# Sus scrofa PSMD2, 26S proteasome non-ATPase regulatory subunit 2 [A0A480JRT9]

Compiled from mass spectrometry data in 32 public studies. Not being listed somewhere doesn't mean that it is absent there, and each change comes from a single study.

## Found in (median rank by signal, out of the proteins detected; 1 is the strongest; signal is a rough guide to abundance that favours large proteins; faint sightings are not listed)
oocytes — no. 28 of 1700 (1 study)
endometrium — no. 260 of 5100 (1 study)
pituitary gland — no. 390 of 6400 (1 study)
anterior pituitary cells — no. 480 of 6400 (1 study)
pancreatic ductal organoids — no. 540 of 8300 (1 study)
granulosa cells — no. 380 of 3700 (2 studies, 180 to 570)
peripheral blood mononuclear cells — no. 340 of 2800 (1 study)
left ventricle — no. 510 of 5000 (1 study)
right ventricle — no. 530 of 5000 (1 study)
left atrium — no. 570 of 5200 (1 study)
right atrium — no. 590 of 5200 (1 study)
lung lower lobe — no. 570 of 3200 (1 study)
airway leukocytes — no. 510 of 2400 (1 study)
cerebral cortex — no. 760 of 4600 (1 study)
lung upper lobe — no. 610 of 2900 (1 study)
heart left ventricle — no. 550 of 2400 (2 studies, 510 to 600)
caudate nucleus — no. 820 of 5100 (1 study)
lung — no. 750 of 4200 (2 studies, 550 to 940)
blood plasma — no. 390 of 1000 (1 study)
pancreas — no. 980 of 6500 (2 studies, 950 to 1000)
longissimus dorsi muscle — no. 940 of 5100 (1 study)
kidney — no. 780 of 3300 (1 study)
jejunum (Sus scrofa domesticus with Porcine epidemic diarrhea virus) — no. 490 of 1300 (1 study)
sperm — no. 580 of 1500 (2 studies, 330 to 830)
breast — no. 740 of 2200 (1 study)
jejunum — no. 580 of 1300 (1 study)
liver — no. 1000 of 3700 (2 studies, 860 to 1200)
artery — no. 870 of 2100 (1 study)
fermented sausage (Sus scrofa with Lactococcus lactis) — no. 890 of 1900 (1 study)
heart — no. 750 of 1400 (1 study)
lung — no. 1400 of 4600 (1 study)
skeletal muscle — no. 1200 of 3000 (1 study)
sperm — no. 890 of 1700 (1 study)
heart — no. 1200 of 2400 (1 study)

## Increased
longissimus dorsi muscle of small-body Lijiang pigs; 6 months vs 0 months old, small-body Lijiang pigs: 1.6× (n=3)